## NCU04405 (Mago nashi protein), Neurospora crassa [Q7RZ69]

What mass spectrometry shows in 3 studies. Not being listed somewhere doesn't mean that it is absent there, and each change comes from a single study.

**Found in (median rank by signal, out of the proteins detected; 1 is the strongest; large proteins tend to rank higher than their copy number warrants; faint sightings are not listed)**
  conidia — no. 1100 of 3600 (1 study)
  mycelium — no. 1600 of 3600 (1 study)
  cultured cells — no. 1600 of 3200 (2 studies, 1500 to 1800)